# Adenylyl sulfate

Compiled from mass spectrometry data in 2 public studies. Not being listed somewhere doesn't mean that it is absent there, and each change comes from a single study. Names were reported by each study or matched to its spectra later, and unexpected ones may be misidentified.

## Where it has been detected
* skeletal muscle (tibialis anterior) (Mus musculus)	1 study
* skeletal muscle (upper arm) (Mus musculus)	1 study
* liver (Rattus norvegicus)	1 study

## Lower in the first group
* liver of female rats | involution day 6 vs lactation day 10 | 2.9× (n=5)